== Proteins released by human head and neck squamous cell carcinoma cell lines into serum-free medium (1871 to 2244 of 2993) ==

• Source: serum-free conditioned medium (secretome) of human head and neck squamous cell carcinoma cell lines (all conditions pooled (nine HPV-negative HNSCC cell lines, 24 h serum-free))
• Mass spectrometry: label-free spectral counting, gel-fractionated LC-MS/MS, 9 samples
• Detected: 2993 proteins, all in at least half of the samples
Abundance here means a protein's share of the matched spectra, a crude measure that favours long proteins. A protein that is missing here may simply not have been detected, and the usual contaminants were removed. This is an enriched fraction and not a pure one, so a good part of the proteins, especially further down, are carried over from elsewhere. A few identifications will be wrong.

PLRG1: 54 ppm, annotated in: nucleus; XPO5: 54 ppm, annotated in: nucleus and cytoplasm; FTO: 54 ppm, annotated in: nucleus and cytoplasm; APOE: 54 ppm, annotated in: secreted and extracellular space; HTATIP2: 54 ppm, annotated in: cytoplasm; NHP2: 54 ppm, annotated in: nucleus and nucleolus; CKS1B: 54 ppm; POSTN: 53 ppm, annotated in: Golgi and secreted; IL1RAP: 53 ppm, annotated in: cell membrane and secreted; PAK1: 53 ppm, annotated in: cytoplasm and cell junction; CELSR2: 53 ppm, annotated in: cell membrane; TSKU: 53 ppm, annotated in: secreted; RIC8A/RIC8B: 53 ppm, annotated in: cytoplasm and cell cortex; CGB7/CGB3/CGB1/…: 53 ppm, annotated in: secreted; CLSTN2: 53 ppm, annotated in: postsynaptic cell membrane and endoplasmic reticulum; NHLRC2: 53 ppm, annotated in: cytoplasm and cytosol; PFKM: 53 ppm, annotated in: cytoplasm; ADRM1: 53 ppm, annotated in: cytoplasm and nucleus; XRCC4: 53 ppm, annotated in: nucleus and chromosome; TRMT6: 53 ppm, annotated in: nucleus; CDC73: 52 ppm, annotated in: nucleus; SDF2: 52 ppm, annotated in: secreted; IL1RN: 52 ppm, annotated in: secreted and cytoplasm; PACSIN3: 52 ppm, annotated in: cytoplasm and cell membrane; AQR: 52 ppm, annotated in: nucleus and nucleoplasm; NOSIP: 52 ppm, annotated in: cytoplasm and nucleus; CD14: 52 ppm, annotated in: cell membrane and secreted; ZBTB8OS: 52 ppm; GRIPAP1: 52 ppm, annotated in: early endosome membrane and recycling endosome membrane; ACYP1: 52 ppm.
PPID: 52 ppm, annotated in: cytoplasm and nucleus; LMAN1: 52 ppm, annotated in: endoplasmic reticulum and Golgi; KLK8: 52 ppm, annotated in: secreted and cytoplasm; CPSF3: 52 ppm, annotated in: nucleus; PTRHD1: 52 ppm; FADD: 52 ppm, annotated in: cytoplasm; ACOT1/ACOT2: 52 ppm, annotated in: cytoplasm and cytosol; GNAI3: 52 ppm, annotated in: cytoplasm and cell membrane; GTF2B: 51 ppm, annotated in: nucleus and chromosome; METAP1: 51 ppm, annotated in: cytoplasm; ADD1: 51 ppm, annotated in: cytoplasm and cytoskeleton; TTC1: 51 ppm; MFAP2: 51 ppm, annotated in: secreted and extracellular space; MTA2/MTA1/MTA3: 51 ppm, annotated in: nucleus; SEZ6L2: 51 ppm, annotated in: cell membrane and endoplasmic reticulum; TRIP10: 51 ppm, annotated in: cytoplasm and cytoskeleton; HYPK: 51 ppm, annotated in: nucleus and cytoplasm; PDCL3: 51 ppm, annotated in: cytoplasm and perinuclear region; OVCA2: 51 ppm; RPS6: 51 ppm, annotated in: cytoplasm and nucleus; PPP1R13L: 51 ppm, annotated in: cytoplasm and nucleus; PSMG4: 51 ppm; CELSR1: 51 ppm, annotated in: cell membrane; HDGFL2: 51 ppm, annotated in: nucleus and cytoplasm; OPA1: 50 ppm, annotated in: mitochondrion; RPL35A: 50 ppm, annotated in: cytoplasm; TMSB4X: 50 ppm, annotated in: cytoplasm and cytoskeleton; CPD: 50 ppm, annotated in: cell membrane; SSBP1: 50 ppm, annotated in: mitochondrion; TPX2: 50 ppm, annotated in: nucleus and cytoplasm.
TRIOBP: 50 ppm, annotated in: nucleus and cytoplasm; IFIT2: 50 ppm, annotated in: cytoplasm and endoplasmic reticulum; XRCC1: 50 ppm, annotated in: nucleus and chromosome; ZFPL1: 50 ppm, annotated in: Golgi; UFL1: 50 ppm, annotated in: endoplasmic reticulum and cytoplasm; SHPK: 50 ppm, annotated in: cytoplasm; WTAP: 50 ppm, annotated in: nucleus and nucleoplasm; FBLIM1: 50 ppm, annotated in: cell junction and focal adhesion; PNPT1: 50 ppm, annotated in: cytoplasm and mitochondrion; BRK1: 49 ppm, annotated in: cytoplasm and cytoskeleton; CAV1/CAV3: 49 ppm, annotated in: Golgi and cell membrane; PSIP1: 49 ppm, annotated in: nucleus; RBM26: 49 ppm; PSMG3: 49 ppm; SZRD1: 49 ppm; HAT1: 49 ppm, annotated in: nucleus and mitochondrion; PURA: 49 ppm, annotated in: nucleus; POP1: 49 ppm, annotated in: nucleus and nucleolus; NUDT15: 49 ppm; RPA2: 49 ppm, annotated in: nucleus and pml body; MORF4L1: 49 ppm, annotated in: nucleus; SLC38A10: 49 ppm, annotated in: membrane; SMARCA5: 49 ppm, annotated in: nucleus and chromosome; FERMT1: 49 ppm, annotated in: cytoplasm and cytoskeleton; SMU1: 49 ppm, annotated in: cytoplasm and nucleus; FKBP14: 48 ppm, annotated in: endoplasmic reticulum; PTPRZ1: 48 ppm, annotated in: cell membrane and secreted; PUDP: 48 ppm; IL6ST: 48 ppm, annotated in: cell membrane and secreted; RPS24: 48 ppm, annotated in: cytoplasm and nucleus.
TXNDC9: 48 ppm, annotated in: cytoplasm and nucleus; PSMF1: 48 ppm, annotated in: cytoplasm and endoplasmic reticulum; NRBP1: 48 ppm, annotated in: cytoplasm and cell cortex; FLYWCH2: 48 ppm; NUDT19: 48 ppm, annotated in: peroxisome; PDGFD: 48 ppm, annotated in: secreted; PDS5A: 47 ppm, annotated in: nucleus; NT5E: 47 ppm, annotated in: cell membrane; UBR7: 47 ppm; CPSF7: 47 ppm, annotated in: nucleus and cytoplasm; EXOSC4: 47 ppm, annotated in: cytoplasm and nucleus; PPFIBP1: 47 ppm, annotated in: cytoplasm and cell cortex; POLDIP3: 47 ppm, annotated in: nucleus and cytoplasm; UBE2E2/UBE2E3/UBE2E1: 47 ppm; RPL36: 46 ppm, annotated in: cytoplasm and cytosol; ADISSP: 46 ppm, annotated in: secreted; EIF2B2: 46 ppm, annotated in: cytoplasm and cytosol; POLR2E: 46 ppm, annotated in: nucleus and nucleolus; CTBS: 46 ppm, annotated in: lysosome; ALAD: 46 ppm, annotated in: cytoplasm and cytosol; NFKB2: 46 ppm, annotated in: nucleus and cytoplasm; GTF3C4: 46 ppm, annotated in: nucleus; SRC/FYN: 46 ppm, annotated in: cell membrane and mitochondrion; EEF1E1: 46 ppm, annotated in: cytoplasm and cytosol; PPP1R14B/LIMK2: 46 ppm, annotated in: cytoplasm; RPL21: 46 ppm, annotated in: cytoplasm and cytosol; ISOC1: 46 ppm; CLASP2: 46 ppm, annotated in: cytoplasm and cytoskeleton; MAVS: 46 ppm, annotated in: mitochondrion and peroxisome; MMP9: 45 ppm, annotated in: secreted and extracellular space.
TRRAP: 45 ppm, annotated in: nucleus; MPRIP: 45 ppm, annotated in: cytoplasm and cytoskeleton; SHISA5: 45 ppm, annotated in: endoplasmic reticulum and nucleus; UBA3: 45 ppm; CRELD2: 45 ppm, annotated in: endoplasmic reticulum; GMFB/GMFG: 45 ppm; C11orf54: 45 ppm, annotated in: nucleus and cytoplasm; PGGT1B: 45 ppm; HS3ST1: 45 ppm, annotated in: Golgi; RPL32: 45 ppm, annotated in: cytoplasm; CHMP2B: 45 ppm, annotated in: cytoplasm and cytosol; IGSF8: 45 ppm, annotated in: cell membrane; ZNF706: 45 ppm, annotated in: cytoplasm and nucleus; EPPK1: 45 ppm, annotated in: cytoplasm and cytoskeleton; CRTAP: 45 ppm, annotated in: secreted and extracellular space; BCAS2: 45 ppm, annotated in: nucleus and nucleolus; CCDC25: 45 ppm, annotated in: cell membrane and endomembrane system; RAB3GAP2: 45 ppm, annotated in: cytoplasm and endoplasmic reticulum; ARFGEF1: 45 ppm, annotated in: cytoplasm and perinuclear region; TRIM21: 44 ppm, annotated in: cytoplasm and cytoplasmic vesicle; NUP50: 44 ppm, annotated in: nucleus and nuclear pore complex; PFDN4: 44 ppm, annotated in: nucleus and cytoplasm; DHFR/DHFR2: 44 ppm, annotated in: mitochondrion and cytoplasm; GSTK1: 44 ppm, annotated in: peroxisome; CDK5RAP3: 44 ppm, annotated in: endoplasmic reticulum and cytoplasm; UBE3A: 44 ppm, annotated in: cytoplasm and nucleus; CRYZL1: 44 ppm, annotated in: early endosome; CD46: 44 ppm, annotated in: cytoplasmic vesicle and secretory vesicle; ATP5IF1: 44 ppm, annotated in: mitochondrion; ARIH1: 43 ppm, annotated in: cytoplasm and nucleus.
LAMTOR1: 43 ppm, annotated in: lysosome and late endosome membrane; ABCF1: 43 ppm, annotated in: cytoplasm and nucleus; BAIAP2L1: 43 ppm, annotated in: cytoplasm and cytoskeleton; HMOX2: 43 ppm, annotated in: microsome membrane and endoplasmic reticulum; PTPRU: 43 ppm, annotated in: cell junction and cell membrane; USP24: 43 ppm; CD63: 43 ppm, annotated in: cell membrane and lysosome; NELFE: 43 ppm, annotated in: nucleus and chromosome; SMARCA4: 43 ppm, annotated in: nucleus; EXOSC6: 43 ppm, annotated in: cytoplasm and nucleus; HMGN2/HMGN3/HMGN4: 43 ppm, annotated in: nucleus and cytoplasm; SLTM: 43 ppm, annotated in: nucleus; EXTL2: 43 ppm, annotated in: endoplasmic reticulum and secreted; PITPNA: 43 ppm, annotated in: cytoplasm and nucleus; ZC3H4: 43 ppm, annotated in: chromosome; NUDT4: 43 ppm, annotated in: cytoplasm; CHMP3: 43 ppm, annotated in: cytoplasm and cytosol; POR: 42 ppm, annotated in: endoplasmic reticulum; PTMS: 42 ppm; EPN2: 42 ppm, annotated in: cytoplasm and cytoplasmic vesicle; LSM14A: 42 ppm, annotated in: cytoplasm and p-body; RTN4: 42 ppm, annotated in: endoplasmic reticulum and cell membrane; RBMXL1: 42 ppm, annotated in: nucleus; ADM: 42 ppm, annotated in: secreted; RPIA: 42 ppm; GFM1: 42 ppm, annotated in: mitochondrion; HOMER3/HOMER1: 42 ppm, annotated in: cytoplasm and postsynaptic density; BCAT2: 42 ppm, annotated in: mitochondrion; RAB8A/RAB8B/RAB15: 42 ppm, annotated in: cell membrane and Golgi; SMCHD1: 42 ppm, annotated in: chromosome.
DDX39A: 42 ppm, annotated in: nucleus and cytoplasm; GALE: 42 ppm; AIDA: 42 ppm; KPNA1: 42 ppm, annotated in: cytoplasm and nucleus; CES2: 41 ppm, annotated in: endoplasmic reticulum; KNTC1: 41 ppm, annotated in: cytoplasm and nucleus; UBE2C: 41 ppm; NCAPG: 41 ppm, annotated in: nucleus and cytoplasm; DNAJC13: 41 ppm, annotated in: early endosome and early endosome membrane; PPM1F: 41 ppm; SERPINI1: 41 ppm, annotated in: secreted and cytoplasmic vesicle; AP1S1/AP1S3: 41 ppm, annotated in: Golgi and cytoplasmic vesicle membrane; OAF: 41 ppm; HSD17B4: 41 ppm, annotated in: peroxisome; COG4: 41 ppm, annotated in: cytoplasm and cytosol; KDM1A: 41 ppm, annotated in: nucleus and chromosome; IDUA: 41 ppm, annotated in: lysosome; ARFIP2: 40 ppm, annotated in: Golgi; PRMT3: 40 ppm, annotated in: cytoplasm and cytosol; GMDS: 40 ppm; CKMT1A/CKMT2: 40 ppm, annotated in: mitochondrion; LRP11: 40 ppm, annotated in: membrane; SPRING1: 40 ppm, annotated in: Golgi; ANLN: 40 ppm, annotated in: nucleus and cytoplasm; PPFIA1/PPFIA2: 40 ppm, annotated in: cytoplasm and cell cortex; RBM17: 40 ppm, annotated in: nucleus; DRG1: 40 ppm, annotated in: nucleus and cytoplasm; U2SURP: 40 ppm, annotated in: nucleus; RNF7: 40 ppm, annotated in: cytoplasm and nucleus; DDI2: 40 ppm, annotated in: cytoplasm and cytosol.
AFDN: 40 ppm, annotated in: cell junction and adherens junction; EMD: 40 ppm, annotated in: nucleus; SLIT1: 40 ppm, annotated in: secreted; OTUD6B: 40 ppm; CHST11/CHST13: 39 ppm, annotated in: Golgi; FAM120A/FAM120A2P: 39 ppm, annotated in: cytoplasm and cell membrane; SMNDC1: 39 ppm, annotated in: nucleus and cajal body; DHPS: 39 ppm; VAV2: 39 ppm; DDX23: 39 ppm, annotated in: nucleus and chromosome; ASAH1: 39 ppm, annotated in: lysosome and secreted; SAFB2: 39 ppm, annotated in: cytoplasm and nucleus; PICALM/SNAP91: 39 ppm, annotated in: cell membrane and membrane; CBX1: 39 ppm, annotated in: nucleus; SVIL: 39 ppm, annotated in: cell membrane and cytoplasm; LAMTOR2: 39 ppm, annotated in: late endosome membrane and lysosome; FBXO22: 39 ppm, annotated in: cytoplasm and nucleus; BRCC3: 39 ppm, annotated in: nucleus and cytoplasm; H2BC21/H2BC3/H2BC17/…: 39 ppm, annotated in: nucleus and chromosome; RPL15: 39 ppm, annotated in: cytoplasm; RPL3/RPL3L: 39 ppm, annotated in: nucleus and nucleolus; CCDC134: 39 ppm, annotated in: endoplasmic reticulum and secreted; HPF1: 38 ppm, annotated in: chromosome and nucleus; CDCP1: 38 ppm, annotated in: cell membrane and secreted; HMGN1: 38 ppm, annotated in: nucleus and cytoplasm; SNAP29: 38 ppm, annotated in: cytoplasm and Golgi; EXOSC8: 38 ppm, annotated in: cytoplasm and nucleus; MARCKSL1: 38 ppm, annotated in: cytoplasm and cytoskeleton; PTPRG: 38 ppm, annotated in: membrane; KATNAL2: 38 ppm, annotated in: cytoplasm and cytoskeleton.
OSBPL9: 38 ppm, annotated in: late endosome membrane and Golgi; EFNA5: 38 ppm, annotated in: cell membrane and membrane; STC1: 38 ppm, annotated in: secreted; MMP12: 37 ppm, annotated in: secreted and extracellular space; JAG2: 37 ppm, annotated in: membrane; RHOG: 37 ppm, annotated in: cell membrane; EIF4EBP1: 37 ppm, annotated in: cytoplasm and nucleus; EMG1: 37 ppm, annotated in: nucleus and nucleolus; NOP58: 37 ppm, annotated in: nucleus and nucleolus; SGSH: 37 ppm, annotated in: lysosome; ARL3: 37 ppm, annotated in: Golgi and cytoplasm; COL1A1: 37 ppm, annotated in: secreted and extracellular space; ZMAT2: 37 ppm, annotated in: nucleus; RPE/RPEL1: 36 ppm; BAD: 36 ppm, annotated in: mitochondrion and cytoplasm; PPP1R9B: 36 ppm, annotated in: cytoplasm and cytoskeleton; CIAO2A: 36 ppm, annotated in: cytoplasm; EPHB4: 36 ppm, annotated in: cell membrane; RPL14: 36 ppm, annotated in: cytoplasm; B3GNT2: 36 ppm, annotated in: Golgi; CHERP: 36 ppm, annotated in: cytoplasm and perinuclear region; MISP: 36 ppm, annotated in: cell junction and focal adhesion; GINS2: 36 ppm, annotated in: nucleus and chromosome; UBE2T: 36 ppm, annotated in: nucleus; ITGAV: 36 ppm, annotated in: cell membrane and cell junction; ALDH3A1/ALDH3B2/ALDH3B1/…: 36 ppm, annotated in: cytoplasm; GABARAPL2: 36 ppm, annotated in: cytoplasmic vesicle and autophagosome; ANXA11: 36 ppm, annotated in: cytoplasm and melanosome; GNB2/GNB4: 36 ppm, annotated in: cytoplasm and perinuclear region; RPAP3: 36 ppm.
PDZD11: 36 ppm, annotated in: secreted and cytoplasm; GYS1: 36 ppm; PFKL: 36 ppm, annotated in: cytoplasm; RAB10: 36 ppm, annotated in: cytoplasmic vesicle membrane and Golgi; NUP214: 36 ppm, annotated in: nucleus and nuclear pore complex; UBE2D2: 36 ppm; LZIC: 36 ppm; LEMD2: 36 ppm, annotated in: nucleus and cytoplasm; WBP11: 36 ppm, annotated in: nucleus and cytoplasm; ARID1A: 36 ppm, annotated in: nucleus; FURIN: 36 ppm, annotated in: Golgi and cell membrane; HLA-B: 36 ppm, annotated in: cell membrane and endoplasmic reticulum; PLAUR: 36 ppm, annotated in: cell membrane and cell projection; SF3B4: 36 ppm, annotated in: nucleus; GLRX: 36 ppm, annotated in: cytoplasm; GNAS/GNAL/GNAO1: 36 ppm, annotated in: cell membrane; PTK2: 35 ppm, annotated in: cell junction and focal adhesion; FBXL18: 35 ppm; DNAJC10: 35 ppm, annotated in: endoplasmic reticulum; COASY: 35 ppm, annotated in: cytoplasm and mitochondrion; ARPP19: 35 ppm, annotated in: cytoplasm; THOC3: 35 ppm, annotated in: nucleus; CSK/MATK: 35 ppm, annotated in: cytoplasm and cell membrane; STK3: 35 ppm, annotated in: cytoplasm and nucleus; NUDT16: 35 ppm, annotated in: nucleus and nucleoplasm; H1-5: 35 ppm, annotated in: nucleus and chromosome; HDDC2: 35 ppm; GATD1: 35 ppm, annotated in: secreted and early endosome; COL5A2: 35 ppm, annotated in: secreted and extracellular space; RPL6: 35 ppm, annotated in: cytoplasm and cytosol.
MCAM: 35 ppm, annotated in: membrane; CETN2/CETN1: 35 ppm, annotated in: cytoplasm and cytoskeleton; SNRPB2: 35 ppm, annotated in: nucleus; SEC23IP: 35 ppm, annotated in: cytoplasmic vesicle and copii-coated vesicle membrane; SRSF11: 35 ppm, annotated in: nucleus; BCL10: 35 ppm, annotated in: cytoplasm and perinuclear region; UEVLD: 35 ppm; LARP7: 35 ppm, annotated in: nucleus and nucleoplasm; B3GNT3: 35 ppm, annotated in: Golgi; CASP1/CARD16: 35 ppm, annotated in: cytoplasm and cell membrane; ATF6B: 35 ppm, annotated in: endoplasmic reticulum and nucleus; VPS26B: 35 ppm, annotated in: cytoplasm and membrane; STUB1: 35 ppm, annotated in: cytoplasm and nucleus; SRSF7: 34 ppm, annotated in: nucleus and cytoplasm; CCDC50: 34 ppm, annotated in: cytoplasm; TMED4: 34 ppm, annotated in: endoplasmic reticulum; APOBEC3C/APOBEC3D: 34 ppm, annotated in: nucleus and cytoplasm; NT5C: 34 ppm, annotated in: cytoplasm; PHAX: 34 ppm, annotated in: nucleus and nucleoplasm; AKAP9: 34 ppm, annotated in: Golgi and cytoplasm; SUCLG2: 34 ppm, annotated in: mitochondrion; SNRPD1: 34 ppm, annotated in: cytoplasm and cytosol; ATP6V1D: 34 ppm, annotated in: membrane and cytoplasmic vesicle; NCK1: 34 ppm, annotated in: cytoplasm and endoplasmic reticulum; TIMM9: 34 ppm, annotated in: mitochondrion; FKBP5: 34 ppm, annotated in: cytoplasm and nucleus; LGALS8: 33 ppm, annotated in: cytoplasmic vesicle and cytoplasm; LCMT1: 33 ppm; TOP1/TOP1MT: 33 ppm, annotated in: nucleus and nucleolus; RPL37A/RPL37AP8: 33 ppm, annotated in: cytoplasm.
MAD1L1: 33 ppm, annotated in: nucleus and chromosome; SCYL1: 33 ppm, annotated in: cytoplasm and cytoskeleton; VAC14: 33 ppm, annotated in: endosome membrane and microsome membrane; DYNLT1: 33 ppm, annotated in: Golgi and cytoplasm; ABRACL: 33 ppm; FAM98B: 33 ppm, annotated in: nucleus and cytoplasm; L1RE1: 33 ppm, annotated in: nucleus and nucleolus; PWP1: 33 ppm, annotated in: nucleus and nucleolus; RIDA: 33 ppm, annotated in: cytoplasm and nucleus; RBM15: 33 ppm, annotated in: nucleus and nucleoplasm; UTP25: 33 ppm, annotated in: nucleus and nucleolus; EXOC4: 33 ppm, annotated in: midbody and midbody ring; GTF2A2: 33 ppm, annotated in: nucleus; ANXA3: 33 ppm; CYB5A: 33 ppm, annotated in: endoplasmic reticulum and microsome membrane; RNF114: 33 ppm, annotated in: cytoplasm and nucleus; UBQLN2: 33 ppm, annotated in: cytoplasm and nucleus; NCOA5: 33 ppm, annotated in: nucleus; DPCD: 33 ppm; SPIN1: 33 ppm, annotated in: nucleus and nucleolus; SNRNP40: 33 ppm, annotated in: nucleus; SNW1: 33 ppm, annotated in: nucleus; EXOSC7: 33 ppm, annotated in: nucleus and nucleolus; TXNL4A: 33 ppm, annotated in: nucleus; CDK7/DCLK3: 32 ppm, annotated in: nucleus and cytoplasm; PARP4: 32 ppm, annotated in: cytoplasm and nucleus; SEC24B: 32 ppm, annotated in: cytoplasmic vesicle and copii-coated vesicle membrane; RPS29: 32 ppm, annotated in: cytoplasm and cytosol; NOTCH1: 32 ppm, annotated in: cell membrane and late endosome membrane; ADGRG1: 32 ppm, annotated in: cell membrane and secreted.
STX4: 32 ppm, annotated in: cell membrane and cell projection; WDR43: 32 ppm, annotated in: nucleus and nucleolus; CDK2: 32 ppm, annotated in: cytoplasm and cytoskeleton; DHX29: 32 ppm, annotated in: cytoplasm; MYO18A: 32 ppm, annotated in: Golgi and cytoplasm; RRP15: 32 ppm; MAN2C1: 32 ppm, annotated in: cytoplasm; STXBP2: 32 ppm; PRRC2A: 32 ppm, annotated in: cytoplasm and nucleus; RNF20: 32 ppm, annotated in: nucleus; HMBS: 32 ppm, annotated in: cytoplasm and cytosol; UPF2: 32 ppm, annotated in: cytoplasm and perinuclear region; EFL1: 32 ppm; UXS1: 32 ppm, annotated in: Golgi.